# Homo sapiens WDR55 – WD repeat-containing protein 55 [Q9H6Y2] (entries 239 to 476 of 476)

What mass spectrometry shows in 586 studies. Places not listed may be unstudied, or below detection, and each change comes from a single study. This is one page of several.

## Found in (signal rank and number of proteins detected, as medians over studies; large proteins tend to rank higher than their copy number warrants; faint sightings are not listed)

• microglia | #3800 of 7200 (1 study)
• brain microvascular endothelial cells | #3600 of 6300 (2 studies, 3100 to 4000)
• urothelial cells (Homo sapiens with BK polyomavirus) | #3900 of 7500 (1 study)
• transplanted colon organoids | #3700 of 6700 (1 study)
• N/TERT keratinocytes | #3100 of 4700 (1 study)
• iPSC-derived endothelial cells | #3700 of 6700 (1 study)
• AMO-1 cells | #3300 of 5300 (1 study)
• SNU-C5 cells | #4000 of 8000 (1 study)
• HEK293T cells | #3600 of 6400 (23 studies, middle half 3300 to 4000)
• neural progenitor cells | #3900 of 7500 (2 studies, 3700 to 4100)
• ES-2 cells | #3200 of 4800 (1 study)
• CD8+ CAR-T cells | #3600 of 6400 (1 study)
• urothelial cells | #3900 of 7500 (1 study)
• MOLT-4 cells | #3600 of 6100 (1 study)
• COR-L24 cells | #4200 of 8500 (1 study)
• jejunal enterocytes | #3600 of 6200 (1 study)
• glioma stem cells | #4200 of 8500 (2 studies, 3700 to 4700)
• Jurkat cells | #3800 of 6800 (11 studies, middle half 3300 to 4000)
• colon | #3200 of 4800 (1 study)
• PNT1A cells | #3300 of 5300 (1 study)
• induced pluripotent stem cells | #4000 of 7800 (12 studies, middle half 3600 to 4300)
• HCT-15 cells | #3500 of 5900 (2 studies)
• mesangial cells | #3800 of 6800 (1 study)
• SUM159PT cells | #3400 of 5600 (4 studies, 2700 to 4100)
• Hep3B2.1-7 cells | #3700 of 6600 (1 study)
• PEO1 cells | #3700 of 6300 (1 study)
• dermal lymphatic endothelial cells | #3100 of 4600 (1 study)
• LX-2 cells | #4000 of 7300 (2 studies, 3700 to 4200)
• NB4 cells | #3600 of 6000 (1 study)
• kidney tubular epithelial cells | #4400 of 9200 (1 study)
• SW1990 cells | #3900 of 7000 (1 study)
• NB1 cells | #4200 of 8300 (2 studies, 4000 to 4400)
• giant cell tumor of bone cells | #3900 of 7000 (1 study)
• PL-21 cells | #3500 of 5700 (1 study)
• cerebral organoids | #3600 of 6100 (1 study)
• HUVEC | #4000 of 7500 (4 studies, 3300 to 5000)
• ML-2 cells | #3500 of 5800 (1 study)
• VCaP cells | #3700 of 6300 (2 studies, 3400 to 4000)
• KM12L4a cells | #3500 of 5600 (1 study)
• HFFF2 cells | #3800 of 6700 (1 study)
• valve interstitial cells | #4100 of 7600 (1 study)
• low-grade serous ovarian carcinoma cell lines | #3500 of 5500 (1 study)
• MD55A3 cells | #4100 of 7700 (1 study)
• Flp-In 293 cells | #4100 of 7700 (1 study)
• SH-SY5Y cells | #4300 of 8400 (9 studies, middle half 3800 to 4700)
• LPS141 cells | #3800 of 6600 (1 study)
• KG-1 cells | #3700 of 6000 (1 study)
• iPSC-derived macrophages | #4000 of 7200 (2 studies, 2600 to 5400)
• HFFF-TERT fibroblasts (Homo sapiens with Human betaherpesvirus 5) | #3900 of 7000 (2 studies, 3500 to 4300)
• SK-N-BE(2)-C cells | #3200 of 4700 (1 study)
• iPSC-derived neurons | #4300 of 8200 (2 studies, 2900 to 5600)
• pelvis | #3500 of 5400 (1 study)
• hepatic stellate cells | #3800 of 6400 (1 study)
• SCaBER cells | #3500 of 5400 (1 study)
• OCI-Ly1 cells | #4200 of 7900 (1 study)
• Panc 10.05 cells | #3500 of 5500 (1 study)
• BT-474 cells | #3600 of 5800 (4 studies, 3000 to 4100)
• OVCAR-8 cells | #3700 of 6000 (1 study)
• memory T cells | #3500 of 5500 (1 study)
• iPSC-derived microglia | #3900 of 6700 (2 studies, 3700 to 4100)
• embryoid bodies | #4100 of 7200 (1 study)
• lung | #4700 of 9800 (2 studies, 3800 to 5700)
• aortic smooth muscle cells | #3500 of 5300 (1 study)
• RPMI-8226 cells | #3800 of 6200 (2 studies, 3300 to 4300)
• bone marrow mesenchymal stem cells | #4000 of 7100 (1 study)
• AGS cells | #3500 of 5300 (3 studies, 3300 to 3700)
• iPSC-derived cardiac cells | #4000 of 6800 (1 study)
• OECM-1 cells | #3900 of 6700 (1 study)
• CD4+ CAR-T cells | #3400 of 5100 (1 study)
• OPM-2 cells | #4400 of 8100 (1 study)
• jejunal mucosa | #3900 of 6400 (1 study)
• SK-N-BE(2) cells | #4000 of 6600 (2 studies, 3200 to 4700)
• H441 cells | #4300 of 7700 (2 studies, 3800 to 4800)
• colon mucosa | #3400 of 4900 (1 study)
• BE(2)-C cells | #4200 of 7400 (1 study)
• KG-1a cells | #3800 of 6000 (1 study)
• RC-K8 cells | #4400 of 7800 (1 study)
• SEM cells | #4500 of 8100 (1 study)
• umbilical vein endothelial cells | #3900 of 6200 (2 studies, 3400 to 4400)
• colorectal cancer organoids | #3900 of 6300 (2 studies, 3900 to 4000)
• QBI-293 cells | #4100 of 7000 (1 study)
• patient-derived tumoroids | #4000 of 6600 (1 study)
• pancreas | #3700 of 5500 (2 studies, 3000 to 4400)
• pancreatic islets | #3800 of 5800 (2 studies, 3100 to 4500)
• LNCaP AI cells | #4100 of 6700 (1 study)
• colon goblet cells | #4100 of 6800 (1 study)
• WM239A cells | #4300 of 7200 (1 study)
• naive T cells | #3700 of 5400 (1 study)
• Mast97 cells | #4800 of 8700 (1 study)
• DKFZ-BT66 cells | #3900 of 5700 (1 study)
• HFFF-TERT fibroblasts (Homo sapiens with human cytomegalovirus) | #3900 of 5800 (1 study)
• retinal pigment epithelium | #4400 of 7100 (1 study)
• HAP1 cells | #4400 of 7200 (7 studies, 4100 to 6300)
• AC16 cells | #4200 of 6500 (2 studies, 4000 to 4400)
• CD34+ hematopoietic stem/progenitor cells | #4400 of 7000 (1 study)
• metastatic pancreatic ductal adenocarcinoma tumor | #4400 of 7000 (1 study)
• HEK293 Flp-In cells | #4800 of 8400 (1 study)
• KBM-7 cells | #4600 of 7500 (1 study)
• embryonic stem cells | #4700 of 8100 (4 studies, 4300 to 5600)
• induced hepatocytes | #4000 of 5900 (1 study)
• adrenal gland | #4200 of 6300 (1 study)
• T-ALL cells | #4600 of 7500 (1 study)
• N/TERT-1 keratinocytes | #4400 of 6900 (1 study)
• differentiated neural progenitor cells | #4100 of 5900 (1 study)
• TEX cells | #4400 of 6800 (1 study)
• endothelial colony forming cells | #4800 of 8300 (1 study)
• KCNR cells | #5000 of 8700 (1 study)
• ovarian tumor | #4700 of 7700 (2 studies, 3900 to 5400)
• iPSC-derived astrocytes | #4400 of 6900 (2 studies, 4200 to 4700)
• osteoblasts | #4500 of 7100 (1 study)
• hTERT RPE-1 cells | #4700 of 7800 (2 studies, 4400 to 5100)
• Ishikawa cells | #4400 of 6800 (1 study)
• MEL202 R625G-DEG cells | #4800 of 7900 (1 study)
• SNU-423 cells | #4300 of 6600 (1 study)
• lung endothelial cells | #5000 of 8500 (1 study)
• A673 cells | #4300 of 6300 (1 study)
• brain endothelial cells | #5000 of 8500 (1 study)
• kidney endothelial cells | #5000 of 8500 (1 study)
• aortic endothelial cells | #5100 of 8600 (1 study)
• NCI-H929 cells | #5100 of 8500 (1 study)
• osteosarcoma cells | #4600 of 7100 (1 study)
• lentoid bodies | #5200 of 8700 (1 study)
• induced neurons | #4800 of 7600 (1 study)
• JJN-3 cells | #5100 of 8400 (1 study)
• ARPE-19 cells | #5100 of 8300 (1 study)
• NALM-6 cells | #5000 of 8100 (1 study)
• BT-20 cells | #5000 of 8100 (1 study)
• liver endothelial cells | #5200 of 8400 (1 study)
• MAST109 cells | #5300 of 8700 (1 study)
• Merkel cell carcinoma xenograft tumor (Homo sapiens with Mus musculus) | #5900 of 11000 (1 study)
• glioblastoma cells | #5400 of 8700 (2 studies, 4400 to 6400)
• Ewing sarcoma cells | #5000 of 7300 (1 study)
• EBC-1 cells | #4900 of 7100 (1 study)
• D283 Med cells | #5700 of 9600 (1 study)
• cardiac endothelial cells | #5500 of 8400 (1 study)
• blood outgrowth endothelial cells | #5600 of 8300 (1 study)
• mammary xenograft tumor (Homo sapiens with Mus musculus) | #5700 of 8300 (1 study)

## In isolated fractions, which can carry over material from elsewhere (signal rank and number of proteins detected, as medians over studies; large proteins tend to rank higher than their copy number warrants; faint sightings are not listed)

• naive pluripotent stem cells, chromatin | #580 of 5600 (1 study)
• U2OS cells, nucleus | #810 of 3100 (1 study)
• foreskin fibroblasts, nucleus | #1200 of 4500 (1 study)

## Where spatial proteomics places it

• nucleus | NCI-H1568 cells, NCI-H1975 cells, NCI-H2009 cells, U2OS cells, liver, SGBS adipocytes
• cytosol | SGBS preadipocytes, A549 cells

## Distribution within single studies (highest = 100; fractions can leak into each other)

• SK-BR-3 cells 100, BT-549 cells 68, HCC1937 cells 62, HCC1569 cells 56, down to HCC70 cells 50
• T47D cells 100, MDA-MB-157 cells 64, CAL-51 cells 53, SUM149PT cells 51, down to BT-20 cells 44
• HCC2157 cells 100, BT-549 cells 62, HCC1599 cells 60, SUM185PE cells 60, down to MDA-MB-453 cells 51
• foreskin fibroblasts 100, embryoid bodies 58, induced pluripotent stem cells 56
• HT-29 cells 100, RKO cells 62, induced pluripotent stem cells 50
• PLB-985 cells 100, Kasumi-1 cells 70, HL-60 cells 68, SIG-M5 cells 63, down to SET-2 cells 15
• SK-MEL-3 cells 100, SK-MEL-1 cells 94, G-361 cells 70, A375 cells 65, down to RPMI-7951 cells 33
• KYSE-270 cells 100, SU.86.86 cells 68, TT cells 40, COR-L24 cells 37
• HCT116 cells 100, U2OS cells 91, RPE1 cells 62, HEK293T cells 41
• HLE cells 100, HLF cells 73, PH5CH hepatocytes 71, HepG2 cells 70, down to SNU-387 cells 38
• SK-MEL-2 cells 100, NCI-H2030 cells 69, SK-MEL-147 cells 55, A431 cells 49, down to LPS141 cells 25
• MIA PaCa-2 cells 100, AsPC-1 cells 56, Panc 10.05 cells 50, SW1990 cells 46, down to HPAC cells 12
• HLE cells 100, HLF cells 73, PH5CH cells 71, Huh-6 cells 70, down to SNU-387 cells 37
• K562 cells 100, NOMO-1 cells 71, MOLM-16 cells 42
• fractions of MDA-MB-231 cells: large extracellular vesicles 100, small extracellular vesicles 37, blebbisomes 10

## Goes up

• EBV infection (4 days) vs uninfected, in primary B cells isolated from human peripheral blood and cultured: 1.9x (n=3)
• EBV infection (7 days) vs uninfected, in primary B cells isolated from human peripheral blood and cultured: 1.7x (n=3)
• embryoid body differentiation vs undifferentiated stem cells, in embryoid bodies differentiated from human HS980 embryonic stem cells vs human HS980 embryonic stem cells: 1.4x (n=3)
• gefitinib-resistant HCC827/GR vs parental HCC827, in human HCC827 lung adenocarcinoma cells: 1.8x (n=3)
• venetoclax-azacitidine resistant subline vs parental, in human HL-60 acute myeloid leukemia cells: 1.6x (n=4)
• day 4 of differentiation vs day 0 iPSCs, in human Ff-I01 iPSCs differentiated into hepatocyte-like cells in 2D culture: 1.8x (n=2)
• day 7 of differentiation vs day 0 iPSCs, in human Ff-I01 iPSCs differentiated into hepatocyte-like cells in 2D culture: 1.6x (n=3)
• day 9 of differentiation vs day 0 iPSCs, in human Ff-I01 iPSCs differentiated into hepatocyte-like cells in 2D culture: 1.4x (n=3)
• day 11 of differentiation vs day 0 iPSCs, in human Ff-I01 iPSCs differentiated into hepatocyte-like cells in 2D culture: 1.5x (n=3); this study has 3 more such comparisons
• hepatocellular carcinoma tumor vs adjacent non-tumor tissue, in liver tissue from patients with hepatocellular carcinoma: 3.3x (n=124)
• doxycycline-induced CDS2 knockout vs DMSO vehicle, in human OMM2.5 uveal melanoma cells expressing Cas9 with a doxycycline-inducible CDS2 sgRNA: 1.4x (n=3)
• day 59 duct-like organoids vs day 13 pancreatic progenitors, in pancreatic cells differentiated in vitro from human embryonic stem cell line HUES8: 1.4x (n=3)
• H2O2 (60 min) vs untreated, in chromatin fraction of human U2OS cells: 1.8x (n=4)
• TBXT-inhibiting DARPin D4 vs control DARPin E3_5, both with non-targeting sgRNA, in human UM-Chor1 chordoma cells expressing Cas9: 1.6x (n=3)
• TBXT-inhibiting DARPin D4 vs control DARPin E3_5, both with IGFBP3 knockout, in human UM-Chor1 chordoma cells expressing Cas9: 1.5x (n=3)
• etoposide-resistant WERI-ETOR vs parental WERI-RB1, in human WERI-RB1 retinoblastoma cells: 1.5x (n=5)

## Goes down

• 22Rv1 prostate cancer cells vs benign RWPE-1 cells, both in MEM, in human 22Rv1 prostate cancer cells vs human RWPE-1 benign prostate epithelial cells: 2.3x (n=3)
• FBL knockdown vs scrambled control, 96 h, in cultured human cells: 1.4x (n=3)
• 14 days of differentiation (PBS) vs undifferentiated, in human neural stem cells differentiated in culture for 14 days vs human neural stem cells in culture: 2.4x (n=3)
• Ngn2-induced neurons (18 days) vs hiPSCs, in human hiPSC-derived Ngn2-induced neurons vs human hiPSCs: 5.6x (n=2)
• day 6 vs day 0 of neuronal differentiation, in H9 human embryonic stem cells differentiating into induced neurons by NGN2 induction: 1.4x (n=2)
• day 8 vs day 0 of neuronal differentiation, in H9 human embryonic stem cells differentiating into induced neurons by NGN2 induction: 1.5x (n=2)
• day 10 vs day 0 of neuronal differentiation, in H9 human embryonic stem cells differentiating into induced neurons by NGN2 induction: 1.5x (n=2)
• day 12 vs day 0 of neuronal differentiation, in H9 human embryonic stem cells differentiating into induced neurons by NGN2 induction: 1.6x (n=2)
• day 7 of neuronal induction vs undifferentiated iPSCs, in human iPSC-derived cells carrying doxycycline-inducible NGN2, cultured feeder-free: 1.7x (n=3)
• day 14 of neuronal induction vs undifferentiated iPSCs, in human iPSC-derived cells carrying doxycycline-inducible NGN2, cultured feeder-free: 2.2x (n=3)
• day 60 vs day 5 of maturation, wild type, in human iPSC-derived cardiomyocytes: quantified only in WT day 5 (n=3)
• day 60 vs day 5 of maturation, cTnC D65A mutant, in human iPSC-derived cardiomyocytes: quantified only in D65A day 5 (n=3)
• day 10 of neuronal differentiation vs undifferentiated iPSCs, in human KOLF2.1J iPSCs differentiated into neurons in culture: 2.1x (n=5)
• day 14 of neuronal differentiation vs undifferentiated iPSCs, in human KOLF2.1J iPSCs differentiated into neurons in culture: 2.5x (n=5)
• day 21 of neuronal differentiation vs undifferentiated iPSCs, in human KOLF2.1J iPSCs differentiated into neurons in culture: 3x (n=5)
• day 28 of neuronal differentiation vs undifferentiated iPSCs, in human KOLF2.1J iPSCs differentiated into neurons in culture: 3.6x (n=5)
• MALAT1 knockdown vs negative control, in human LM3 hepatocellular carcinoma cells: 1.7x (n=3)
• long-term estrogen-deprived (LTED) vs parental, both serum-starved and unstimulated, in human MCF7 breast cancer cells: 1.6x (n=3)
• long-term estrogen-deprived (LTED) cells in their own estrogen-free medium vs parental cells in normal medium, in human MCF7 breast cancer cells: 1.5x (n=3)
• long-term estrogen deprivation vs parental regular medium, in human MCF7 breast cancer cells: 1.7x (n=3)
• PLXNB2 siRNA knockdown vs control siRNA, both as clusters, in human MDA-MB-231 breast cancer cells: 1.7x (n=3)
• MDA-MB-231 triple-negative breast cancer cells vs non-tumorigenic MCF-10A cells, in human MDA-MB-231 breast cancer cells vs human MCF-10A breast epithelial cells: 1.9x (n=9)
• PC3 prostate cancer cells vs benign RWPE-1 cells, both in MEM, in human PC3 prostate cancer cells vs human RWPE-1 benign prostate epithelial cells: 2.4x (n=3)
• compound T (48 h) vs DMSO, in human PC3 cells: 1.6x (n=3)
• diclofenac (6 h) vs untreated, in primary human hepatocytes in culture: 1.5x (n=3)
• JNJ-64619178 plus indisulam (96 h) vs DMSO, in human PSN1 pancreatic cancer cells: 1.6x (n=8)
• STAU1 knockdown vs control, in human RD embryonal rhabdomyosarcoma cells: 1.7x (n=3)
• day 3 vs day 0 of neuronal induction, 2D culture, in human ReNcell neural stem cells differentiated into neurons: 1.4x (n=2)
• day 8 vs day 0 of neuronal induction, 2D culture, in human ReNcell neural stem cells differentiated into neurons: 1.9x (n=2)
• day 18 vs day 0 of neuronal induction, 2D culture, in human ReNcell neural stem cells differentiated into neurons: 1.6x (n=2)
• day 8 vs day 0 of neuronal induction, 3D culture, in human ReNcell neural stem cells differentiated into neurons: 1.6x (n=2)
• day 18 vs day 0 of neuronal induction, 3D culture, in human ReNcell neural stem cells differentiated into neurons: 1.4x (n=2)
• palbociclib 6 days vs 2 days, in human RPE1 cells arrested in G1 with palbociclib: 1.4x (n=3)
• aging vs control, in human WI-38 fibroblast cells: 1.7x

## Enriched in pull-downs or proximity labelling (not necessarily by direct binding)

• ARNTL pull-down vs IgG, enzalutamide-resistant 42D cells, in RIME pull-downs from human 42D enzalutamide-resistant prostate cancer cells: quantified only in ARNTL 42D (n=4)
• GFP-ELOF1 pull-down vs GFP alone, after UV, in GFP pull-downs from chromatin-enriched fractions of human cells: quantified only in ELOF1 UV (n=4)
• mutant GFP-ELOF1 pull-down vs GFP alone, after UV, in GFP pull-downs from chromatin-enriched fractions of human cells: quantified only in ELOF1 mutant UV (n=4)
• His-VAPA pull-down vs His-GFP alone, in His-tag pull-downs from cultured human cells: 2.2x (n=4)
• SpCas9-Flag pull-down vs negative control pull-down, in anti-FLAG pull-downs from human DU145 cells: 6.9x (n=3)
• AMP-Rlig1 pull-down vs bead control, menadione-treated cells, in pull-downs with recombinant AMP-Rlig1 from lysates of human HEK293 Rlig1-knockout cells vs pull-downs with beads alone from lysates of human HEK293 Rlig1-knockout cells: 4.8x (n=3)
• K57A-Rlig1 pull-down vs bead control, menadione-treated cells, in pull-downs with recombinant K57A-Rlig1 from lysates of human HEK293 Rlig1-knockout cells vs pull-downs with beads alone from lysates of human HEK293 Rlig1-knockout cells: 4.2x (n=3)
• His6-Max pull-down vs His6-GFP control pull-down, in His6-tagged bait pull-downs on m-IMAC columns from human MCF-7 cell lysate: 3.2x (n=3, technical repeats)
• TurboID-TAp53β pull-down vs TurboID alone, in streptavidin pull-downs from human U2OS Flp-In T-REx cells expressing TurboID fusions, induced with tetracycline for 24 h: 4.8x (n=3)
• TurboID-Δ133p53α pull-down vs TurboID alone, in streptavidin pull-downs from human U2OS Flp-In T-REx cells expressing TurboID fusions, induced with tetracycline for 24 h: 2.4x (n=3)
• TurboID-Δ40p53α pull-down vs TurboID alone, in streptavidin pull-downs from human U2OS Flp-In T-REx cells expressing TurboID fusions, induced with tetracycline for 24 h: 5.3x (n=3)

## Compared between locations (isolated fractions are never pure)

• fibroblasts vs iPSCs, in Homo sapiens: 1.8x higher (n=3)
• foreskin fibroblasts vs H9 embryonic stem cells, in Homo sapiens: 1.5x higher (n=3)
• foreskin fibroblasts vs HS980 embryonic stem cells, in Homo sapiens: 1.3x higher (n=3)
• nuclear vs cytoplasmic fraction, mock-infected, in Homo sapiens foreskin fibroblasts: 5.2x higher (n=3)
• nuclear fraction vs cytoplasmic fraction, in Homo sapiens HEK293F cells: 2.8x higher (n=4)
• HT-29 cells vs iPSCs, in Homo sapiens: 2x higher (n=3)
• KURAMOCHI vs CAOV3 cells, in Homo sapiens: 1.7x lower (n=6)
• nucleus vs whole cell input, in human neural stem cells: 1.6x higher (n=4)
• nucleus vs cytosol, in human neural stem cells: 1.9x higher (n=4)
• islets vs exocrine tissue, non-pregnant, in Homo sapiens: 1.8x lower (n=6)

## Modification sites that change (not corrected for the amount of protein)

• S14 phosphorylation (Q9H6Y2): USP7 inhibitor (2 h) vs untreated, in human retinal pigment epithelial cells: 1.6x lower (n=3)
• S14 phosphorylation (Q9H6Y2): USP7 inhibitor (4 h) vs untreated, in human retinal pigment epithelial cells: 2.1x lower (n=2)
• S14 phosphorylation (Q9H6Y2): okadaic acid vs untreated, in human retinal pigment epithelial cells: 1.5x lower (n=3)
• S14 phosphorylation (Q9H6Y2): DYRK1A(WT)-SFB overexpression vs parental, in human RPE-1 retinal pigment epithelial cells: 1.4x higher (n=4)
• S14 phosphorylation (Q9H6Y2): kinase-dead DYRK1A(K188R)-SFB vs wild-type DYRK1A-SFB overexpression, in human RPE-1 retinal pigment epithelial cells: 1.6x lower (n=4)
• S14 phosphorylation (Q9H6Y2): 4 days vs 0 min of differentiation, in human pluripotent stem cells differentiating into cerebral organoids: 1.8x lower (n=4)
• S14 phosphorylation (Q9H6Y2): 8 days vs 0 min of differentiation, in human pluripotent stem cells differentiating into cerebral organoids: 1.5x lower (n=4)
• S382 phosphorylation (Q9H6Y2): vvDD-IL2 vaccinia virus infection vs mock, in human PANC-1 pancreatic carcinoma cells: 1.4x lower (n=4)
• S382 phosphorylation (Q9H6Y2): USP7 inhibitor (4 h) vs untreated, in human retinal pigment epithelial cells: 1.6x lower (n=2)
• S382 phosphorylation (Q9H6Y2): okadaic acid vs untreated, in human retinal pigment epithelial cells: 2.3x lower (n=3)